Myosin light chain kinase b (mylkb) in Danio rerio

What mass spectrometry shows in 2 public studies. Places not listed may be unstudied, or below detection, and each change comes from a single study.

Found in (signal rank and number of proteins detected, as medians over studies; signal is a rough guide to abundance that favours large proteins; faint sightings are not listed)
- larval trunk	rank 2500 of 5700 (1 study)

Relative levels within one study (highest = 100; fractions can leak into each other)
- fractions of heart ventricle: half-decellularized extracellular matrix 100

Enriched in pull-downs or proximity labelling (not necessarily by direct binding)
- half-decellularized vs native whole ventricles — ventricles of adult zebrafish hearts — quantified only in half decellularized (n=3)